## Sus scrofa FXR2 – FMR1 autosomal homolog 2 [F1ST39]

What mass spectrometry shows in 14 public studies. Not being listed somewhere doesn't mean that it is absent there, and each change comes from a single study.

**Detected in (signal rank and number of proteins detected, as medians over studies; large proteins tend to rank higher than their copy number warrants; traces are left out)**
• pancreatic ductal organoids; no. 1000 of 8300 (1 study)
• left ventricle; no. 1000 of 5000 (1 study)
• right ventricle; no. 1000 of 5000 (1 study)
• left atrium; no. 1200 of 5200 (1 study)
• right atrium; no. 1200 of 5200 (1 study)
• granulosa cells; no. 1400 of 3700 (2 studies, 720 to 2000)
• pituitary gland; no. 2300 of 6400 (1 study)
• duodenum; no. 1800 of 3500 (1 study)
• longissimus dorsi muscle; no. 2300 of 5100 (1 study)
• pancreas; no. 2600 of 6500 (2 studies, 1800 to 3400)
• stomach fundus; no. 1600 of 2400 (1 study)
• skeletal muscle; no. 1800 of 3000 (1 study)
• caudate nucleus; no. 2400 of 5100 (1 study)
• heart left ventricle; no. 2000 of 3500 (1 study)
• jejunum; no. 2300 of 3500 (1 study)
• proximal colon; no. 2400 of 3500 (1 study)
• endometrium; no. 2900 of 5100 (1 study)
• cerebral cortex; no. 3000 of 4600 (1 study)
• liver; no. 3600 of 5600 (1 study)